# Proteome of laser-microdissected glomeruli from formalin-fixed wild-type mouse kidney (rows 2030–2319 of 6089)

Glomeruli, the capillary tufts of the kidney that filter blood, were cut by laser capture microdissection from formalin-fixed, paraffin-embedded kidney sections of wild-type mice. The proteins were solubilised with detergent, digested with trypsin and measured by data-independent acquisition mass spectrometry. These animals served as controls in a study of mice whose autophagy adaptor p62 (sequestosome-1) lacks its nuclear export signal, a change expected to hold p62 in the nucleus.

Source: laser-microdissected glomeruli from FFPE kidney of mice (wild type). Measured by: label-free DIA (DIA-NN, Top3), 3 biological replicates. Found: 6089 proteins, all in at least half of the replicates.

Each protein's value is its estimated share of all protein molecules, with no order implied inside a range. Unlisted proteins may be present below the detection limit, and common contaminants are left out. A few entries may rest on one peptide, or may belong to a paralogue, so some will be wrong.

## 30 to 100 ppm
Aamdc (Mth938 domain-containing protein); Abcf2 (ATP-binding cassette sub-family F member 2); Abhd16a (Phosphatidylserine lipase ABHD16A); Acot4 (Peroxisomal succinyl-coenzyme A thioesterase); Acot7 (Cytosolic acyl coenzyme A thioester hydrolase); Acox2 (Peroxisomal acyl-coenzyme A oxidase 2); Acox3 (Peroxisomal acyl-coenzyme A oxidase 3); Acss2 (Acetyl-coenzyme A synthetase, cytoplasmic); Acy1 (Aminoacylase-1); Adprh (ADP-ribosylhydrolase ARH1); Adss2/Adss1 (Adenylosuccinate synthetase isozyme 2); Agap1 (Arf-GAP with GTPase, ANK repeat and PH domain-containing protein 1); Aldh16a1 (Aldehyde dehydrogenase family 16 member A1); Amn (Protein amnionless); Ano1 (Anoctamin-1); Antkmt (Adenine nucleotide translocase lysine N-methyltransferase); Ap1s2 (AP-1 complex subunit sigma-2); Arhgap28 (Rho GTPase-activating protein 28); Arhgap31 (Rho GTPase-activating protein 31); Arih1 (E3 ubiquitin-protein ligase ARIH1); Armc10 (Armadillo repeat-containing protein 10); Asah1 (Acid ceramidase); Atad1 (Outer mitochondrial transmembrane helix translocase); Atp1b2 (Sodium/potassium-transporting ATPase subunit beta-2).
Bax (Apoptosis regulator BAX); Baz1b (Tyrosine-protein kinase BAZ1B); Bin1 (Myc box-dependent-interacting protein 1); Bola1 (BolA-like protein 1); Brix1 (Ribosome biogenesis protein BRX1 homolog); Btf3 (Transcription factor BTF3); C1qc (Complement C1q subcomponent subunit C); Camkk1 (Calcium/calmodulin-dependent protein kinase kinase 1); Cars1 (Cysteine--tRNA ligase, cytoplasmic); Casp6 (Caspase-6); Cbx5 (Chromobox protein homolog 5); Ccn2 (CCN family member 2); Cd248 (Endosialin); Cd38 (ADP-ribosyl cyclase/cyclic ADP-ribose hydrolase 1); Cds2 (Phosphatidate cytidylyltransferase 2); Cggbp1 (CGG triplet repeat-binding protein 1); Clasp1 (CLIP-associating protein 1); Clpp (ATP-dependent Clp protease proteolytic subunit, mitochondrial); Cmas (N-acylneuraminate cytidylyltransferase); Cnot1 (CCR4-NOT transcription complex subunit 1); Cnp (2',3'-cyclic-nucleotide 3'-phosphodiesterase); Cog4 (Conserved oligomeric Golgi complex subunit 4); Comtd1 (Catechol O-methyltransferase domain-containing protein 1); Coro2b (Coronin-2B).
Crkl (Crk-like protein); Crtc1 (CREB-regulated transcription coactivator 1); Csnk1d (Casein kinase I isoform delta); Cst3 (Cystatin-C); Cstb (Cystatin-B); Ctnnb1 (Catenin beta-1); Ctsa (Lysosomal protective protein); Cul1 (Cullin-1); Cyba (Cytochrome b-245 light chain); Cyp20a1 (Cytochrome P450 20A1); Cyp4a14 (Cytochrome P450 4A14); Dach1 (Dachshund homolog 1); Dbn1 (Drebrin); Def6 (Differentially expressed in FDCP 6); Dennd4c (DENN domain-containing protein 4C); Derl2 (Derlin-2); Dnajc12 (DnaJ homolog subfamily C member 12); Dnmt1 (DNA (cytosine-5)-methyltransferase 1); Dock4 (Dedicator of cytokinesis protein 4); Dock7 (Dedicator of cytokinesis protein 7); Dpysl4 (Dihydropyrimidinase-related protein 4); Drap1 (Dr1-associated corepressor); Dtymk (Thymidylate kinase); Ecpas (Proteasome adapter and scaffold protein ECM29).
Ecsit (Evolutionarily conserved signaling intermediate in Toll pathway, mitochondrial); Egln1 (Egl nine homolog 1); Elovl1 (Very long chain fatty acid elongase 1); Eml4 (Echinoderm microtubule-associated protein-like 4); Enah (Protein enabled homolog); Enpp3 (Ectonucleotide pyrophosphatase/phosphodiesterase family member 3); Entpd1 (Ectonucleoside triphosphate diphosphohydrolase 1); Epm2aip1 (EPM2A-interacting protein 1); Eps15 (Epidermal growth factor receptor substrate 15); Ermp1 (Endoplasmic reticulum metallopeptidase 1); Erp29 (Endoplasmic reticulum resident protein 29); Erp44 (Endoplasmic reticulum resident protein 44); Esyt2 (Extended synaptotagmin-2); Faf2 (FAS-associated factor 2); Fbln2 (Fibulin-2); Fbp2 (Fructose-1,6-bisphosphatase isozyme 2); Fdps (Farnesyl pyrophosphate synthase); Fgd5 (FYVE, RhoGEF and PH domain-containing protein 5); Fggy (FGGY carbohydrate kinase domain-containing protein); Fhit (Bis(5'-adenosyl)-triphosphatase); Fip1l1 (Pre-mRNA 3'-end-processing factor FIP1); Flii (Protein flightless-1 homolog); Fth1 (Ferritin heavy chain); Fundc2 (FUN14 domain-containing protein 2).
Fuom (Fucose mutarotase); Fyco1 (FYVE and coiled-coil domain-containing protein 1); Gadd45gip1 (Large ribosomal subunit protein mL64); Gapvd1 (GTPase-activating protein and VPS9 domain-containing protein 1); Gart (Trifunctional purine biosynthetic protein adenosine-3); Gcnt1 (Beta-1,3-galactosyl-O-glycosyl-glycoprotein beta-1,6-N-acetylglucosaminyltransferase); Gga1 (ADP-ribosylation factor-binding protein GGA1); Glo1 (Lactoylglutathione lyase); Gmpr2 (GMP reductase 2); GOLGA7B/Golga7 (Golgin subfamily A member 7B); Gstcd (Glutathione S-transferase C-terminal domain-containing protein); Gtf2i (General transcription factor II-I); Guk1 (Guanylate kinase); Hcls1 (Hematopoietic lineage cell-specific protein); Hnrnpll (Heterogeneous nuclear ribonucleoprotein L-like); Hnrnpul1 (Heterogeneous nuclear ribonucleoprotein U-like protein 1); Hsd11b2 (11-beta-hydroxysteroid dehydrogenase type 2); Icam1 (Intercellular adhesion molecule 1); Ifi35 (Interferon-induced 35 kDa protein homolog); Igf2bp1 (Insulin-like growth factor 2 mRNA-binding protein 1); Igf2bp2 (Insulin-like growth factor 2 mRNA-binding protein 2); Igsf8 (Immunoglobulin superfamily member 8); Irgm1 (Immunity-related GTPase family M protein 1); Irgq (Immunity-related GTPase family Q protein).
Iscu (Iron-sulfur cluster assembly enzyme ISCU); Isoc1 (Isochorismatase domain-containing protein 1); Itga4 (Integrin alpha-4); Itih4 (Inter alpha-trypsin inhibitor, heavy chain 4); Itpa (Inosine triphosphate pyrophosphatase); Jpt2 (Jupiter microtubule associated homolog 2); Kdm2a (Lysine-specific demethylase 2A); Klc1 (Kinesin light chain 1); Kynu (Kynureninase); Lama3 (Laminin subunit alpha-3); Larp7 (La-related protein 7); Ldah (Lipid droplet-associated hydrolase); Lemd3 (Inner nuclear membrane protein Man1); Lgals1 (Galectin-1); Lonp2 (Lon protease homolog 2, peroxisomal); Lrp1 (Prolow-density lipoprotein receptor-related protein 1); Lrrc57 (Leucine-rich repeat-containing protein 57); Lsm14a (Protein LSM14 homolog A); Lypla2 (Acyl-protein thioesterase 2); Man2a1 (Alpha-mannosidase 2); Map2k4 (Dual specificity mitogen-activated protein kinase kinase 4); Map4k4/Mink1/Tnik (Mitogen-activated protein kinase kinase kinase kinase 4); Map7d1 (MAP7 domain-containing protein 1); Mat2a (S-adenosylmethionine synthase isoform type-2).
Mcm7 (DNA replication licensing factor MCM7); Mep1b (Meprin A subunit beta); Mepce (7SK snRNA methylphosphate capping enzyme); Mical1 ([F-actin]-monooxygenase MICAL1); Mindy2 (Ubiquitin carboxyl-terminal hydrolase MINDY-2); Mmut (Methylmalonyl-CoA mutase, mitochondrial); Mpp1 (55 kDa erythrocyte membrane protein); Mrpl1 (Large ribosomal subunit protein uL1m); Mrpl37 (Large ribosomal subunit protein mL37); Mrps26 (Small ribosomal subunit protein mS26); Myo5b (Unconventional myosin-Vb); Nccrp1 (F-box only protein 50); Ncstn (Nicastrin); Ndufa8 (NADH dehydrogenase [ubiquinone] 1 alpha subcomplex subunit 8); Ndufaf2 (NADH dehydrogenase [ubiquinone] 1 alpha subcomplex assembly factor 2); Ndufaf7 (Protein arginine methyltransferase NDUFAF7, mitochondrial); Ndufb1 (NADH dehydrogenase [ubiquinone] 1 beta subcomplex subunit 1); Ndufb7 (NADH dehydrogenase [ubiquinone] 1 beta subcomplex subunit 7); Ndufs6 (NADH dehydrogenase [ubiquinone] iron-sulfur protein 6, mitochondrial); Nf1 (Neurofibromin); Nostrin (Nostrin); Npr3 (Atrial natriuretic peptide receptor 3); Nqo1 (NAD(P)H dehydrogenase [quinone] 1); Nqo2 (Ribosyldihydronicotinamide dehydrogenase [quinone]).
Nudt14 (Uridine diphosphate glucose pyrophosphatase NUDT14); Numbl (Numb-like protein); Nup214 (Nuclear pore complex protein Nup214); Osbp (Oxysterol-binding protein 1); Papss2 (Bifunctional 3'-phosphoadenosine 5'-phosphosulfate synthase 2); Pbld2 (Phenazine biosynthesis-like domain-containing protein 2); Pcyt2 (Ethanolamine-phosphate cytidylyltransferase); Pdcd5 (Programmed cell death protein 5); Pdlim1 (PDZ and LIM domain protein 1); Pex5 (Peroxisomal targeting signal 1 receptor); Phldb1 (Pleckstrin homology-like domain family B member 1); Pik3r1 (Phosphatidylinositol 3-kinase regulatory subunit alpha); Pkn1 (Serine/threonine-protein kinase N1); Pkp4 (Plakophilin-4); Pla2g4a (Cytosolic phospholipase A2); Plbd2 (Putative phospholipase B-like 2); Plcb3 (1-phosphatidylinositol 4,5-bisphosphate phosphodiesterase beta-3); Plcl1 (Inactive phospholipase C-like protein 1); Pld3 (5'-3' exonuclease PLD3); Plekhf1 (Pleckstrin homology domain-containing family F member 1); Plxnb1 (Plexin-B1); Pnpt1 (Polyribonucleotide nucleotidyltransferase 1, mitochondrial); Poldip3 (Polymerase delta-interacting protein 3); Polr2b (DNA-directed RNA polymerase II subunit RPB2).
Polr2c (DNA-directed RNA polymerase II subunit RPB3); Ppic (Peptidyl-prolyl cis-trans isomerase C); Ppox (Protoporphyrinogen oxidase); Ppp1r2 (Protein phosphatase inhibitor 2); Prelp (Prolargin); Prorsd1 (Prolyl-tRNA synthetase associated domain-containing protein 1); Prps2/Prps1 (Ribose-phosphate pyrophosphokinase 2); Prpsap2 (Phosphoribosyl pyrophosphate synthase-associated protein 2); Prune1 (Exopolyphosphatase PRUNE1); Psmc3 (26S proteasome regulatory subunit 6A); Ptges3 (Prostaglandin E synthase 3); Ptgr3 (Prostaglandin reductase-3); Pts (6-pyruvoyl tetrahydrobiopterin synthase); Pum2/Pum1 (Pumilio homolog 2); Pycr2 (Pyrroline-5-carboxylate reductase 2); Pyroxd2 (Pyridine nucleotide-disulfide oxidoreductase domain-containing protein 2); Rabgap1l/Rabgap1 (Rab GTPase-activating protein 1-like); Ralgapb (Ral GTPase-activating protein subunit beta); Ranbp3 (Ran-binding protein 3); Rapgef4/Rapgef3 (Rap guanine nucleotide exchange factor 4); Rbm10/Rbm5 (RNA-binding protein 10); Rbm39 (RNA-binding protein 39); Rbm8a (RNA-binding protein 8A); Rbms1/Rbms3 (RNA-binding motif, single-stranded-interacting protein 1).
Rbms2 (RNA-binding motif, single-stranded-interacting protein 2); Rcn3 (Reticulocalbin-3); Rdh11 (Retinol dehydrogenase 11); Retreg3 (Reticulophagy regulator 3); Rftn1 (Raftlin); Rgs16 (Regulator of G-protein signaling 16); Rnaseh2b (Ribonuclease H2 subunit B); Rock2 (Rho-associated protein kinase 2); Rpa1 (Replication protein A 70 kDa DNA-binding subunit); Rpl12 (Large ribosomal subunit protein uL11); Rps26 (Small ribosomal subunit protein eS26); Rrp9 (U3 small nucleolar RNA-interacting protein 2); Rsl1d1 (Ribosomal L1 domain-containing protein 1); Rufy1 (RUN and FYVE domain-containing protein 1); Rwdd1 (RWD domain-containing protein 1); Safb2 (Scaffold attachment factor B2); Samd9l (Sterile alpha motif domain-containing protein 9-like); Scamp2 (Secretory carrier-associated membrane protein 2); Septin10 (Septin-10); Setd3 (Actin-histidine N-methyltransferase); Sf1 (Splicing factor 1); Sf3a1 (Splicing factor 3A subunit 1); Sgpp1 (Sphingosine-1-phosphate phosphatase 1); Sh3bgrl2 (SH3 domain-binding glutamic acid-rich-like protein 2).
Sh3glb1 (Endophilin-B1); Slc12a3 (Solute carrier family 12 member 3); Slc25a35 (Solute carrier family 25 member 35); Slc5a8 (Sodium-coupled monocarboxylate transporter 1); Slc67a1 (Solute carrier family 22 member 18); Smap1 (Stromal membrane-associated protein 1); Smchd1 (Structural maintenance of chromosomes flexible hinge domain-containing protein 1); Snx18 (Sorting nexin-18); Snx5 (Sorting nexin-5); Srp54 (Signal recognition particle subunit SRP54); Stab1 (Stabilin-1); Stk24 (Serine/threonine-protein kinase 24); Strn3 (Striatin-3); Strn4 (Striatin-4); Stx3 (Syntaxin-3); Supt16h (FACT complex subunit SPT16); Tamalin (General receptor for phosphoinositides 1-associated scaffold protein); Tdrp (Testis development-related protein); Tecpr1 (Tectonin beta-propeller repeat-containing protein 1); Tes (Testin); Tfrc (Transferrin receptor protein 1); Tgfbi (Transforming growth factor-beta-induced protein ig-h3); Thbs1 (Thrombospondin-1); Thoc2 (THO complex subunit 2).
Thop1 (Thimet oligopeptidase); Tm9sf3 (Transmembrane 9 superfamily member 3); Tmed10 (Transmembrane emp24 domain-containing protein 10); Tmem70 (Transmembrane protein 70, mitochondrial); Tmx1 (Thioredoxin-related transmembrane protein 1); Tmx4 (Thioredoxin-related transmembrane protein 4); Tnfaip8 (Tumor necrosis factor alpha-induced protein 8); Tp53bp1 (TP53-binding protein 1); Trappc9 (Trafficking protein particle complex subunit 9); Tubb3 (Tubulin beta-3 chain); Tubg1/Tubg2 (Tubulin gamma-1 chain); Ubac2 (Ubiquitin-associated domain-containing protein 2); Uqcrq (Cytochrome b-c1 complex subunit 8); Vamp3 (Vesicle-associated membrane protein 3); Vps29 (Vacuolar protein sorting-associated protein 29); Vps4a (Vacuolar protein sorting-associated protein 4A); Vps4b (Vacuolar protein sorting-associated protein 4B); Wbp11 (WW domain-binding protein 11); Wipi2 (WD repeat domain phosphoinositide-interacting protein 2); Xpnpep3 (Xaa-Pro aminopeptidase 3); Xrcc5 (X-ray repair cross-complementing protein 5); Yars1 (Tyrosine--tRNA ligase, cytoplasmic); Zc3hav1 (Zinc finger CCCH-type antiviral protein 1); Zmpste24 (CAAX prenyl protease 1 homolog).
Znf598 (E3 ubiquitin-protein ligase ZNF598); Znf830 (Zinc finger protein 830).